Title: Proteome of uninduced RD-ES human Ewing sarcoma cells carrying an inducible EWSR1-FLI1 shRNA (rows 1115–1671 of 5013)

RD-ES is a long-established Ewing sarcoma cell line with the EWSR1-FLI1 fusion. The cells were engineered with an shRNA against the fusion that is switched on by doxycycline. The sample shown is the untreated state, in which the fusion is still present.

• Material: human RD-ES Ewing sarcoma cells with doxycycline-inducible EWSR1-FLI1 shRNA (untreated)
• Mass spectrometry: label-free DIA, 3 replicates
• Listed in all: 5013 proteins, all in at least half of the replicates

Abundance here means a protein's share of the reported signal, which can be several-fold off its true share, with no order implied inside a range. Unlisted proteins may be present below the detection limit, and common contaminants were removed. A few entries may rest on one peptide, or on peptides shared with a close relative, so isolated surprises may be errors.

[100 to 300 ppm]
• ATP-binding cassette sub-family B member 6 (ABCB6)
• ATP-binding cassette sub-family D member 3 (ABCD3)
• Very long-chain specific acyl-CoA dehydrogenase, mitochondrial (ACADVL)
• Acyl-coenzyme A thioesterase 9, mitochondrial (ACOT9)
• Low molecular weight phosphotyrosine protein phosphatase (ACP1)
• Alpha-adducin (ADD1)
• Adenosine kinase (ADK)
• Glycogen debranching enzyme (AGL)
• GTP:AMP phosphotransferase AK3, mitochondrial (AK3)
• Aldehyde dehydrogenase family 16 member A1 (ALDH16A1)
• AP-1 complex subunit gamma-1 (AP1G1)
• AP-1 complex subunit mu-1 (AP1M1)
• Apoptotic protease-activating factor 1 (APAF1)
• Rho GDP-dissociation inhibitor 2 (ARHGDIB)
• Rho guanine nucleotide exchange factor 1 (ARHGEF1)
• Rho guanine nucleotide exchange factor 2 (ARHGEF2)
• Actin-related protein 2/3 complex subunit 5 (ARPC5)
• Actin-related protein 2/3 complex subunit 5-like protein (ARPC5L)
• Activating signal cointegrator 1 complex subunit 3 (ASCC3)
• ATP synthase F(0) complex subunit f, mitochondrial (ATP5MF)
• V-type proton ATPase subunit C 1 (ATP6V1C1)
• BCAS3 microtubule associated cell migration factor (BCAS3)
• Bleomycin hydrolase (BLMH)
• Biorientation of chromosomes in cell division protein 1-like 1 (BOD1L1)
• Ribosome biogenesis protein BRX1 homolog (BRIX1)
• Complement C3 (C3)
• Calpain-1 catalytic subunit (CAPN1)
• Caveolae-associated protein 1 (CAVIN1)
• Chromobox protein homolog 3 (CBX3)
• Cell division cycle and apoptosis regulator protein 1 (CCAR1)
• Coiled-coil domain-containing protein 93 (CCDC93)
• T-complex protein 1 subunit zeta-2 (CCT6B)
• CD44 antigen (CD44)
• Charged multivesicular body protein 5 (CHMP5)
• Anamorsin (CIAPIN1)
• Clustered mitochondria protein homolog (CLUH)
• UMP-CMP kinase (CMPK1)
• CCR4-NOT transcription complex subunit 1 (CNOT1)
• CCR4-NOT transcription complex subunit 7 (CNOT7)
• Procollagen galactosyltransferase 1 (COLGALT1)
• Catechol O-methyltransferase (COMT)
• COP9 signalosome complex subunit 2 (COPS2)
• COP9 signalosome complex subunit 3 (COPS3)
• COP9 signalosome complex subunit 4 (COPS4)
• COP9 signalosome complex subunit 8 (COPS8)
• Coronin-1B (CORO1B)
• Crk-like protein (CRKL)
• Dihydropyrimidinase-related protein 1 (CRMP1)
• Cleavage stimulation factor subunit 3 (CSTF3)
• Dolichyl-diphosphooligosaccharide--protein glycosyltransferase subunit DAD1 (DAD1)
• ATP-dependent RNA helicase DDX19A (DDX19A)
• Probable ATP-dependent RNA helicase DDX27 (DDX27)
• Protein DEK (DEK)
• C-myc promoter-binding protein (DENND4A)
• Delta(24)-sterol reductase (DHCR24)
• ATP-dependent RNA helicase DHX30 (DHX30)
• Probable ATP-dependent RNA helicase DHX37 (DHX37)
• Dihydrolipoyllysine-residue acetyltransferase component of pyruvate dehydrogenase complex, mitochondrial (DLAT)
• Dynein axonemal assembly factor 5 (DNAAF5)
• Dynamin-2 (DNM2)
• Probable rRNA-processing protein EBP2 (EBNA1BP2)
• Ethylmalonyl-CoA decarboxylase (ECHDC1)
• Early endosome antigen 1 (EEA1)
• EF-hand domain-containing protein D1 (EFHD1)
• Histone-lysine N-methyltransferase EHMT2 (EHMT2)
• Interferon-induced, double-stranded RNA-activated protein kinase (EIF2AK2)
• Eukaryotic translation initiation factor 4E (EIF4E)
• Emerin (EMD)
• BRCA2-interacting transcriptional repressor EMSY (EMSY)
• Ectonucleoside triphosphate diphosphohydrolase 3 (ENTPD3)
• Epiplakin (EPPK1)
• Exosome complex component 10 (EXOSC10)
• Protein FAM98A (FAM98A)
• Protein FAM98B (FAM98B)
• F-box only protein 38 (FBXO38)
• Squalene synthase (FDFT1)
• RNA-binding protein FXR2 (FXR2)
• Lysosomal alpha-glucosidase (GAA)
• Transcriptional repressor p66-beta (GATAD2B)
• Glyoxalase domain-containing protein 4 (GLOD4)
• Golgin subfamily B member 1 (GOLGB1)
• Golgi integral membrane protein 4 (GOLIM4)
• G-rich sequence factor 1 (GRSF1)
• Glutamate-rich WD repeat-containing protein 1 (GRWD1)
• GTP-binding protein 1 (GTPBP1)
• Holocytochrome c-type synthase (HCCS)
• Histone deacetylase 1 (HDAC1)
• E3 ubiquitin-protein ligase HECTD1 (HECTD1)
• Probable E3 ubiquitin-protein ligase HERC4 (HERC4)
• High mobility group protein HMGI-C (HMGA2)
• Heterogeneous nuclear ribonucleoprotein H2 (HNRNPH2)
• Homeobox protein Hox-C10 (HOXC10)
• Estradiol 17-beta-dehydrogenase 11 (HSD17B11)
• Putative heat shock protein HSP 90-alpha A4 (HSP90AA4P)
• Heat shock protein beta-1 (HSPB1)
• 10 kDa heat shock protein, mitochondrial (HSPE1)
• Isocitrate dehydrogenase [NAD] subunit beta, mitochondrial (IDH3B)
• Gamma-interferon-inducible protein 16 (IFI16)
• Interferon-induced protein with tetratricopeptide repeats 3 (IFIT3)
• Protein ITPRID2 (ITPRID2)
• Kinesin-like protein KIF23 (KIF23)
• Kinesin-like protein KIF2C (KIF2C)
• Kinesin light chain 1 (KLC1)
• Importin subunit alpha-4 (KPNA3)
• Laminin subunit gamma-1 (LAMC1)
• Delta(14)-sterol reductase LBR (LBR)
• Galectin-1 (LGALS1)
• DNA ligase 1 (LIG1)
• Serine/threonine-protein kinase LMTK2 (LMTK2)
• Lipoma-preferred partner (LPP)
• Leucine-rich repeat-containing protein 40 (LRRC40)
• Luc7-like protein 3 (LUC7L3)
• Cell growth-regulating nucleolar protein (LYAR)
• Mini-chromosome maintenance complex-binding protein (MCMBP)
• Malignant T-cell-amplified sequence 1 (MCTS1)
• Protein MEMO1 (MEMO1)
• Methionine aminopeptidase 1 (METAP1)
• Lactadherin (MFGE8)
• Mannosyl-oligosaccharide glucosidase (MOGS)
• U3 small nucleolar ribonucleoprotein protein MPP10 (MPHOSPH10)
• Methylthioribose-1-phosphate isomerase (MRI1)
• Myomesin-2 (MYOM2)
• N-alpha-acetyltransferase 10 (NAA10)
• N-alpha-acetyltransferase 50 (NAA50)
• Nascent polypeptide-associated complex subunit alpha-2 (NACA2)
• Alpha-soluble NSF attachment protein (NAPA)
• NAD(P)H-hydrate epimerase (NAXE)
• Condensin complex subunit 3 (NCAPG)
• MKI67 FHA domain-interacting nucleolar phosphoprotein (NIFK)
• Omega-amidase NIT2 (NIT2)
• Nucleolar complex protein 2 homolog (NOC2L)
• Nitric oxide synthase-interacting protein (NOSIP)
• Puromycin-sensitive aminopeptidase (NPEPPS)
• Sterol-4-alpha-carboxylate 3-dehydrogenase, decarboxylating (NSDHL)
• 5'(3')-deoxyribonucleotidase, cytosolic type (NT5C)
• 5'-nucleotidase (NT5E)
• NEDD8 ultimate buster 1 (NUB1)
• NudC domain-containing protein 1 (NUDCD1)
• Nuclear pore complex protein Nup153 (NUP153)
• Nuclear pore complex protein Nup155 (NUP155)
• Nuclear pore complex protein Nup160 (NUP160)
• Nucleolar and spindle-associated protein 1 (NUSAP1)
• Obscurin-like protein 1 (OBSL1)
• UDP-N-acetylglucosamine--peptide N-acetylglucosaminyltransferase 110 kDa subunit (OGT)
• Dynamin-like GTPase OPA1, mitochondrial (OPA1)
• Olfactory receptor 1M1 (OR1M1)
• Protein kinase C and casein kinase substrate in neurons protein 2 (PACSIN2)
• Platelet-activating factor acetylhydrolase IB subunit alpha1 (PAFAH1B3)
• Protein-L-isoaspartate(D-aspartate) O-methyltransferase (PCMT1)
• 28 kDa heat- and acid-stable phosphoprotein (PDAP1)
• Proline-, glutamic acid- and leucine-rich protein 1 (PELP1)
• Phosphoacetylglucosamine mutase (PGM3)
• GPI-anchor transamidase component PIGT (PIGT)
• Phosphatidylinositol transfer protein beta isoform (PITPNB)
• Serine/threonine-protein kinase N2 (PKN2)
• 5'-3' exonuclease PLD3 (PLD3)
• DNA-directed RNA polymerase II subunit RPB1 (POLR2A)
• NADPH--cytochrome P450 reductase (POR)
• Peptidyl-prolyl cis-trans isomerase F, mitochondrial (PPIF)
• Protein phosphatase 1F (PPM1F)
• Protein phosphatase methylesterase 1 (PPME1)
• Serine/threonine-protein phosphatase PP1-alpha catalytic subunit (PPP1CA)
• Serine/threonine-protein phosphatase PP1-beta catalytic subunit (PPP1CB)
• Protein phosphatase 1 regulatory subunit 12A (PPP1R12A)
• Nuclear inhibitor of protein phosphatase 1 (PPP1R8)
• Serine/threonine-protein phosphatase 6 regulatory subunit 3 (PPP6R3)
• cAMP-dependent protein kinase type I-alpha regulatory subunit (PRKAR1A)
• U4/U6 small nuclear ribonucleoprotein Prp3 (PRPF3)
• Ribose-phosphate pyrophosphokinase 1 (PRPS1)
• Protein PRRC2A (PRRC2A)
• Periaxin (PRX)
• Proteasome subunit beta type-6 (PSMB6)
• Proteasome activator complex subunit 3 (PSME3)
• Parathymosin (PTMS)
• Serine/threonine-protein phosphatase 2A activator (PTPA)
• Tyrosine-protein phosphatase non-receptor type 1 (PTPN1)
• Pumilio homolog 3 (PUM3)
• Periodic tryptophan protein 1 homolog (PWP1)
• Ras-related protein Rab-18 (RAB18)
• Ras-related protein Rab-1A (RAB1A)
• Ras-related protein Rab-21 (RAB21)
• Ras-related protein Rab-5C (RAB5C)
• UV excision repair protein RAD23 homolog B (RAD23B)
• Histone-binding protein RBBP7 (RBBP7)
• Reticulocalbin-2 (RCN2)
• Transcription factor p65 (RELA)
• Replication factor C subunit 1 (RFC1)
• Protein XRP2 (RP2)
• Ubiquitin-ribosomal protein eS31 fusion protein (RPS27A)
• Ribosomal RNA processing protein 1 homolog B (RRP1B)
• Protein S100-A11 (S100A11)
• Sorting and assembly machinery component 50 homolog (SAMM50)
• SAP domain-containing ribonucleoprotein (SARNP)
• U4/U6.U5 tri-snRNP-associated protein 1 (SART1)
• Secretory carrier-associated membrane protein 3 (SCAMP3)
• Protein SEC13 homolog (SEC13)
• Protein transport protein Sec24D (SEC24D)
• Protein transport protein Sec61 subunit alpha isoform 1 (SEC61A1)
• Protein transport protein Sec61 subunit beta (SEC61B)
• Selenide, water dikinase 1 (SEPHS1)
• Septin-11 (SEPTIN11)
• Splicing factor 3B subunit 4 (SF3B4)
• Sideroflexin-3 (SFXN3)
• Small glutamine-rich tetratricopeptide repeat-containing protein alpha (SGTA)
• Endophilin-A2 (SH3GL1)
• ADP/ATP translocase 3 (SLC25A6)
• Solute carrier family 26 member 6 (SLC26A6)
• Sodium- and chloride-dependent glycine transporter 1 (SLC6A9)
• Large neutral amino acids transporter small subunit 1 (SLC7A5)
• STE20-like serine/threonine-protein kinase (SLK)
• Structural maintenance of chromosomes flexible hinge domain-containing protein 1 (SMCHD1)
• Sorting nexin-1 (SNX1)
• Sorting nexin-18 (SNX18)
• Sorting nexin-2 (SNX2)
• Sorting nexin-5 (SNX5)
• Sorting nexin-9 (SNX9)
• Protein SON (SON)
• Signal recognition particle receptor subunit alpha (SRPRA)
• Serine/arginine-rich splicing factor 6 (SRSF6)
• Single-stranded DNA-binding protein, mitochondrial (SSBP1)
• Serine/threonine-protein kinase 10 (STK10)
• FAST kinase domain-containing protein 4 (TBRG4)
• Transcription elongation regulator 1 (TCERG1)
• Ribosome quality control complex subunit TCF25 (TCF25)
• THO complex subunit 2 (THOC2)
• Mitochondrial import inner membrane translocase subunit TIM44 (TIMM44)
• Tight junction protein 2 (TJP2)
• Toll-like receptor 2 (TLR2)
• Transmembrane 9 superfamily member 3 (TM9SF3)
• Transmembrane protein 33 (TMEM33)
• Thioredoxin-related transmembrane protein 1 (TMX1)
• TP53-binding protein 1 (TP53BP1)
• Tumor protein D54 (TPD52L2)
• Translocating chain-associated membrane protein 1 (TRAM1)
• Pachytene checkpoint protein 2 homolog (TRIP13)
• Elongation factor Ts, mitochondrial (TSFM)
• Pre-rRNA-processing protein TSR1 homolog (TSR1)
• Terminal uridylyltransferase 7 (TUT7)
• Thymidylate synthase (TYMS)
• Ubiquitin-conjugating enzyme E2 S (UBE2S)
• UBX domain-containing protein 1 (UBXN1)
• E3 UFM1-protein ligase 1 (UFL1)
• UTP--glucose-1-phosphate uridylyltransferase (UGP2)
• Nucleolar pre-ribosomal-associated protein 1 (URB1)
• Ubiquitin carboxyl-terminal hydrolase 10 (USP10)
• Ubiquitin carboxyl-terminal hydrolase 15 (USP15)
• Ubiquitin carboxyl-terminal hydrolase 39 (USP39)
• Small subunit processome component 20 homolog (UTP20)
• Vesicle-associated membrane protein-associated protein B/C (VAPB)
• Vacuolar protein sorting-associated protein 29 (VPS29)
• Wings apart-like protein homolog (WAPL)
• WD repeat-containing protein 43 (WDR43)
• Pre-mRNA-splicing regulator WTAP (WTAP)
• Xaa-Pro aminopeptidase 1 (XPNPEP1)
• Zinc finger CCCH-type antiviral protein 1 (ZC3HAV1)
• DBIRD complex subunit ZNF326 (ZNF326)
• E3 ubiquitin-protein ligase ZNF598 (ZNF598)
• Zinc finger protein 638 (ZNF638)
• Zinc finger protein ZPR1 (ZPR1)

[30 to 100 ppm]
• Alpha-aminoadipic semialdehyde synthase, mitochondrial (AASS)
• Bile salt export pump (ABCB11)
• Golgi resident protein GCP60 (ACBD3)
• Proteasomal ubiquitin receptor ADRM1 (ADRM1)
• Actin filament-associated protein 1 (AFAP1)
• Afadin (AFDN)
• AMP deaminase 2 (AMPD2)
• AP-2 complex subunit alpha-2 (AP2A2)
• AP-3 complex subunit delta-1 (AP3D1)
• Adenine phosphoribosyltransferase (APRT)
• ADP-ribosylation factor GTPase-activating protein 1 (ARFGAP1)
• Rho GTPase-activating protein 35 (ARHGAP35)
• AT-rich interactive domain-containing protein 1A (ARID1A)
• ADP-ribosylation factor-like protein 15 (ARL15)
• Aspartyl/asparaginyl beta-hydroxylase (ASPH)
• Ataxin-2 (ATXN2)
• Branched-chain-amino-acid aminotransferase, mitochondrial (BCAT2)
• BRCA2 and CDKN1A-interacting protein (BCCIP)
• Mitochondrial chaperone BCS1 (BCS1L)
• Dual E2 ubiquitin-conjugating enzyme/E3 ubiquitin-protein ligase BIRC6 (BIRC6)
• Biogenesis of lysosome-related organelles complex 1 subunit 6 (BLOC1S6)
• Flavin reductase (NADPH) (BLVRB)
• Vesicle transport protein SEC20 (BNIP1)
• 3'(2'),5'-bisphosphate nucleotidase 1 (BPNT1)
• Bystin (BYSL)
• Cysteine--tRNA ligase, cytoplasmic (CARS1)
• Caspase-3 (CASP3)
• Calpastatin (CAST)
• Chromobox protein homolog 1 (CBX1)
• Chromobox protein homolog 5 (CBX5)
• CD59 glycoprotein (CD59)
• CCAAT/enhancer-binding protein zeta (CEBPZ)
• CUGBP Elav-like family member 1 (CELF1)
• Cofilin-2 (CFL2)
• Calcium homeostasis endoplasmic reticulum protein (CHERP)
• Protein cholesin (CHLSN)
• Charged multivesicular body protein 4b (CHMP4B)
• Collagen alpha-1(XV) chain (COL15A1)
• Collagen alpha-1(III) chain (COL3A1)
• Coatomer subunit zeta-1 (COPZ1)
• Cleavage and polyadenylation specificity factor subunit 2 (CPSF2)
• Adapter molecule crk (CRK)
• Cartilage-associated protein (CRTAP)
• Tyrosine-protein kinase CSK (CSK)
• Catenin beta-1 (CTNNB1)
• Cullin-1 (CUL1)
• Cullin-2 (CUL2)
• Cullin-3 (CUL3)
• Cullin-5 (CUL5)
• Protein CutA (CUTA)
• CYFIP-related Rac1 interactor A (CYRIA)
• Small ribosomal subunit protein mS29 (DAP3)
• Drebrin-like protein (DBNL)
• m7GpppX diphosphatase (DCPS)
• Dynactin subunit 4 (DCTN4)
• dCTP pyrophosphatase 1 (DCTPP1)
• ATP-dependent RNA helicase DDX54 (DDX54)
• Density-regulated protein (DENR)
• 7-dehydrocholesterol reductase (DHCR7)
• Diablo IAP-binding mitochondrial protein (DIABLO)
• Dimethyladenosine transferase (DIMT1)
• Disco-interacting protein 2 homolog B (DIP2B)
• Exosome complex exonuclease RRP44 (DIS3)
• Dystrophin (DMD)
• Dynein axonemal heavy chain 5 (DNAH5)
• DnaJ homolog subfamily B member 4 (DNAJB4)
• DnaJ homolog subfamily C member 2 (DNAJC2)
• DnaJ homolog subfamily C member 7 (DNAJC7)
• DnaJ homolog subfamily C member 8 (DNAJC8)
• Dedicator of cytokinesis protein 10 (DOCK10)
• Dedicator of cytokinesis protein 7 (DOCK7)
• Dedicator of cytokinesis protein 8 (DOCK8)
• Dihydropyrimidinase-related protein 3 (DPYSL3)
• Developmentally-regulated GTP-binding protein 1 (DRG1)
• Desmoglein-2 (DSG2)
• Thymidylate kinase (DTYMK)
• Dual oxidase 1 (DUOX1)
• Translation initiation factor eIF2B subunit gamma (EIF2B3)
• Translation initiation factor eIF2B subunit delta (EIF2B4)
• Translation initiation factor eIF2B subunit epsilon (EIF2B5)
• Eukaryotic translation initiation factor 3 subunit K (EIF3K)
• Protein enabled homolog (ENAH)
• Endoplasmic reticulum aminopeptidase 1 (ERAP1)
• ERO1-like protein alpha (ERO1A)
• RNA 2'-O-methyltransferase FBLL1 (FBLL1)
• F-box only protein 22 (FBXO22)
• FH1/FH2 domain-containing protein 1 (FHOD1)
• Peptidyl-prolyl cis-trans isomerase FKBP2 (FKBP2)
• Ketosamine-3-kinase (FN3KRP)
• N-acetylgalactosaminyltransferase 7 (GALNT7)
• Glucose-induced degradation protein 4 homolog (GID4)
• GRB10-interacting GYF protein 2 (GIGYF2)
• ARF GTPase-activating protein GIT1 (GIT1)
• GMP reductase 2 (GMPR2)
• Guanine nucleotide-binding protein G(I)/G(S)/G(T) subunit beta-2 (GNB2)
• Guanine nucleotide-binding protein-like 1 (GNL1)
• Golgin subfamily A member 4 (GOLGA4)
• G-protein-signaling modulator 1 (GPSM1)
• Glyoxylate reductase/hydroxypyruvate reductase (GRHPR)
• Glutathione synthetase (GSS)
• Hepatoma-derived growth factor-related protein 2 (HDGFL2)
• Beta-hexosaminidase subunit beta (HEXB)
• Hepatocyte growth factor-regulated tyrosine kinase substrate (HGS)
• High mobility group protein HMG-I/HMG-Y (HMGA1)
• Non-histone chromosomal protein HMG-14 (HMGN1)
• Heme oxygenase 2 (HMOX2)
• Heat shock 70 kDa protein 14 (HSPA14)
• Heat shock 70 kDa protein 1-like (HSPA1L)
• Heat shock-related 70 kDa protein 2 (HSPA2)
• Hsp70-binding protein 1 (HSPBP1)
• Isopentenyl-diphosphate Delta-isomerase 1 (IDI1)
• Protein Red (IK)
• Interleukin-1 receptor accessory protein (IL1RAP)
• Integrator complex subunit 2 (INTS2)
• Immunity-related GTPase family Q protein (IRGQ)
• Integrin beta-6 (ITGB6)
• Inosine triphosphate pyrophosphatase (ITPA)
• Inositol 1,4,5-trisphosphate-gated calcium channel ITPR2 (ITPR2)
• KN motif and ankyrin repeat domain-containing protein 2 (KANK2)
• BTB/POZ domain-containing protein KCTD7 (KCTD7)
• Lysine-specific histone demethylase 1A (KDM1A)
• Kinesin-like protein KIF11 (KIF11)
• Kinesin-like protein KIF2A (KIF2A)
• Kinesin-like protein KIFC1 (KIFC1)
• Kelch-like protein 7 (KLHL7)
• Importin subunit alpha-5 (KPNA1)
• LIM domain only protein 7 (LMO7)
• Leucyl-cystinyl aminopeptidase (LNPEP)
• Prolow-density lipoprotein receptor-related protein 1 (LRP1)
• Alpha-2-macroglobulin receptor-associated protein (LRPAP1)
• Protein LSM14 homolog B (LSM14B)
• Lanosterol synthase (LSS)
• Cation-dependent mannose-6-phosphate receptor (M6PR)
• Melanoma-associated antigen D2 (MAGED2)
• Mitogen-activated protein kinase kinase kinase kinase 4 (MAP4K4)
• Mediator of DNA damage checkpoint protein 1 (MDC1)
• MICAL-like protein 1 (MICALL1)
• MICOS complex subunit MIC13 (MICOS13)
• MMS19 nucleotide excision repair protein homolog (MMS19)
• Small ribosomal subunit protein mS34 (MRPS34)
• S-methyl-5'-thioadenosine phosphorylase (MTAP)
• Protein LYRIC (MTDH)
• Serine/threonine-protein kinase mTOR (MTOR)
• Myelin expression factor 2 (MYEF2)
• Myosin light polypeptide 6 (MYL6)
• NEDD8-activating enzyme E1 regulatory subunit (NAE1)
• N-acetyl-D-glucosamine kinase (NAGK)
• Nucleosome assembly protein 1-like 4 (NAP1L4)
• Neutral cholesterol ester hydrolase 1 (NCEH1)
• BOS complex subunit NCLN (NCLN)
• NADH dehydrogenase [ubiquinone] 1 alpha subcomplex subunit 9, mitochondrial (NDUFA9)
• NADH dehydrogenase [ubiquinone] iron-sulfur protein 3, mitochondrial (NDUFS3)
• NADH dehydrogenase [ubiquinone] flavoprotein 1, mitochondrial (NDUFV1)
• Negative elongation factor E (NELFE)
• Glycylpeptide N-tetradecanoyltransferase 1 (NMT1)
• Nuclear receptor-binding protein (NRBP1)
• Vesicle-fusing ATPase (NSF)
• N-terminal Xaa-Pro-Lys N-methyltransferase 1 (NTMT1)
• Nuclear ubiquitous casein and cyclin-dependent kinase substrate 1 (NUCKS1)
• Nuclear pore complex protein Nup107 (NUP107)
• Nuclear pore complex protein Nup214 (NUP214)
• Nuclear pore complex protein Nup50 (NUP50)
• Oxysterol-binding protein 1 (OSBP)
• Succinyl-CoA:3-ketoacid coenzyme A transferase 1, mitochondrial (OXCT1)
• Serine/threonine-protein kinase OSR1 (OXSR1)
• Prolyl 4-hydroxylase subunit alpha-1 (P4HA1)
• Polyadenylate-binding protein 4 (PABPC4)
• Polyadenylate-binding protein-interacting protein 1 (PAIP1)
• Bifunctional 3'-phosphoadenosine 5'-phosphosulfate synthase 1 (PAPSS1)
• Lymphokine-activated killer T-cell-originated protein kinase (PBK)
• Pyruvate dehydrogenase E1 component subunit alpha, somatic form, mitochondrial (PDHA1)
• Sister chromatid cohesion protein PDS5 homolog A (PDS5A)
• Pyridoxal kinase (PDXK)
• Prefoldin subunit 4 (PFDN4)
• Glycerol-3-phosphate phosphatase (PGP)
• Membrane-associated progesterone receptor component 2 (PGRMC2)
• Phosphatidylinositol-binding clathrin assembly protein (PICALM)
• 1-phosphatidylinositol 4,5-bisphosphate phosphodiesterase beta-3 (PLCB3)
• Multifunctional procollagen lysine hydroxylase and glycosyltransferase LH3 (PLOD3)
• Pyridoxal phosphate homeostasis protein (PLPBP)
• Pleiotropic regulator 1 (PLRG1)
• Plexin-B2 (PLXNB2)
• Plexin-D1 (PLXND1)
• Xaa-Arg dipeptidase (PM20D2)
• Mitochondrial-processing peptidase subunit beta (PMPCB)
• DNA polymerase delta catalytic subunit (POLD1)
• Polymerase delta-interacting protein 3 (POLDIP3)
• Phosphopantothenate--cysteine ligase (PPCS)
• Serine/threonine-protein phosphatase 2A 55 kDa regulatory subunit B alpha isoform (PPP2R2A)
• Serine/threonine-protein phosphatase 2A 56 kDa regulatory subunit delta isoform (PPP2R5D)
• Peptidylprolyl isomerase domain and WD repeat-containing protein 1 (PPWD1)
• Guanine nucleotide-exchange factor SEC12 (PREB)
• cAMP-dependent protein kinase type II-alpha regulatory subunit (PRKAR2A)
• U4/U6 small nuclear ribonucleoprotein Prp4 (PRPF4)
• Phosphoserine phosphatase (PSPH)
• Polypyrimidine tract-binding protein 2 (PTBP2)
• Inactive tyrosine-protein kinase 7 (PTK7)
• Tyrosine-protein phosphatase non-receptor type 11 (PTPN11)
• Pyrroline-5-carboxylate reductase 3 (PYCR3)
• Ras-related protein Rab-1B (RAB1B)
• Rab3 GTPase-activating protein non-catalytic subunit (RAB3GAP2)
• Ras-related protein Rab-5A (RAB5A)
• Ras-related protein Rab-6A (RAB6A)
• Rab-like protein 6 (RABL6)
• UV excision repair protein RAD23 homolog A (RAD23A)
• Ral GTPase-activating protein subunit beta (RALGAPB)
• Rap1 GTPase-GDP dissociation stimulator 1 (RAP1GDS1)
• Ribonucleoprotein PTB-binding 1 (RAVER1)
• RNA-binding protein 28 (RBM28)
• Replication factor C subunit 2 (RFC2)
• Transforming protein RhoA (RHOA)
• Chaperone Ric-8A (RIC8A)
• Telomere-associated protein RIF1 (RIF1)
• RNA-binding protein RO60 (RO60)
• Rho-associated protein kinase 2 (ROCK2)
• Replication protein A 32 kDa subunit (RPA2)
• Large ribosomal subunit protein uL24 (RPL26)
• Ribosomal protein uL30-like (RPL7L1)
• Small ribosomal subunit protein eS26 (RPS26)
• Small ribosomal subunit protein eS28 (RPS28)
• Ribosomal RNA processing protein 1 homolog A (RRP1)
• Ribosome biogenesis regulatory protein homolog (RRS1)
• Ribosome maturation protein SBDS (SBDS)
• Stearoyl-CoA desaturase (SCD)
• Sodium channel protein type 7 subunit alpha (SCN7A)
• N-terminal kinase-like protein (SCYL1)
• SCY1-like protein 2 (SCYL2)
• Syntenin-1 (SDCBP)
• Protein transport protein Sec23B (SEC23B)
• Nucleoporin SEH1 (SEH1L)
• Septin-6 (SEPTIN6)
• Probable helicase senataxin (SETX)
• Splicing factor 3A subunit 2 (SF3A2)
• SH3 domain-binding protein 4 (SH3BP4)
• SH3 domain-containing kinase-binding protein 1 (SH3KBP1)
• Protein Shroom3 (SHROOM3)
• Monocarboxylate transporter 1 (SLC16A1)
• Neutral amino acid transporter B(0) (SLC1A5)
• SWI/SNF-related matrix-associated actin-dependent regulator of chromatin subfamily A member 4 (SMARCA4)
• SWI/SNF-related matrix-associated actin-dependent regulator of chromatin subfamily D member 1 (SMARCD1)
• Signal peptidase complex subunit 2 (SPCS2)
• Cytospin-A (SPECC1L)
• SRSF protein kinase 1 (SRPK1)
• Serine/arginine repetitive matrix protein 1 (SRRM1)
• Serine/arginine-rich splicing factor 11 (SRSF11)
• Serine/arginine-rich splicing factor 4 (SRSF4)
• Serine/arginine-rich splicing factor 5 (SRSF5)
• Serine/arginine-rich splicing factor 9 (SRSF9)
• Signal transducer and activator of transcription 6 (STAT6)
• Serine/threonine-protein kinase 26 (STK26)
• Serine/threonine-protein kinase 4 (STK4)
• Dolichyl-diphosphooligosaccharide--protein glycosyltransferase subunit STT3B (STT3B)
• Syntaxin-7 (STX7)
• Syntaxin-binding protein 1 (STXBP1)
• Serine/threonine-protein kinase TAO1 (TAOK1)
• Deoxyribonuclease TATDN1 (TATDN1)
• Tubulin-specific chaperone A (TBCA)
• Tubulin-folding cofactor B (TBCB)
• Tubulin-specific chaperone D (TBCD)
• Mitochondrial import inner membrane translocase subunit TIM50 (TIMM50)
• Thymidine kinase, cytosolic (TK1)
• Transmembrane 9 superfamily member 2 (TM9SF2)
• Transmembrane emp24 domain-containing protein 5 (TMED5)
• Voltage-gated monoatomic cation channel TMEM109 (TMEM109)
• Mechanosensitive cation channel TMEM63A (TMEM63A)
• Tropomodulin-3 (TMOD3)
• 182 kDa tankyrase-1-binding protein (TNKS1BP1)
• Mitochondrial import receptor subunit TOM34 (TOMM34)
• DNA topoisomerase 2-beta (TOP2B)
• Tropomyosin alpha-1 chain (TPM1)
• Translationally-controlled tumor protein (TPT1)
• tRNA methyltransferase 10 homolog C (TRMT10C)
• Twinfilin-2 (TWF2)
• Ubiquitin-like modifier-activating enzyme 6 (UBA6)
• NEDD8-conjugating enzyme Ubc12 (UBE2M)
• Ubiquitin-conjugating enzyme E2 variant 1 (UBE2V1)
• Nucleolar transcription factor 1 (UBTF)
• UBX domain-containing protein 4 (UBXN4)
• Ubiquitin-fold modifier 1 (UFM1)
• Uroporphyrinogen decarboxylase (UROD)
• Ubiquitin carboxyl-terminal hydrolase 11 (USP11)
• Ubiquitin carboxyl-terminal hydrolase 9X (USP9X)
• Something about silencing protein 10 (UTP3)
• U3 small nucleolar RNA-associated protein 4 homolog (UTP4)
• Serine/threonine-protein kinase VRK1 (VRK1)
• WD repeat-containing protein 3 (WDR3)
• WD repeat-containing protein 36 (WDR36)
• WD repeat-containing protein 48 (WDR48)
• WD repeat-containing protein 5 (WDR5)
• Synaptobrevin homolog YKT6 (YKT6)
• YLP motif-containing protein 1 (YLPM1)
• YTH domain-containing family protein 2 (YTHDF2)
• Zinc finger CCCH domain-containing protein 11A (ZC3H11A)
• Zinc finger RNA-binding protein (ZFR)
• Zinc finger FYVE domain-containing protein 1 (ZFYVE1)
• BUB3-interacting and GLEBS motif-containing protein ZNF207 (ZNF207)
• Zinc finger protein 532 (ZNF532)
• Zinc finger ZZ-type and EF-hand domain-containing protein 1 (ZZEF1)